## Cricetulus griseus Transient receptor potential cation channel subfamily V member 2 (I79_001750)

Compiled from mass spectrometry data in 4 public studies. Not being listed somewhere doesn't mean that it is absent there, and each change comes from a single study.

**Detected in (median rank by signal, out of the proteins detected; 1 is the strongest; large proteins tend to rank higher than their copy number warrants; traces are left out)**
  CHO-K1GS cells — rank 1100 of 4700 (1 study)
  CHO-K1 cells — rank 2100 of 4400 (3 studies, 2000 to 3400)

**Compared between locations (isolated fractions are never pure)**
  Cricetulus griseus CHO-K1 cells; small extracellular vesicles vs microvesicles, late death phase: quantified only in MV late death (n=2)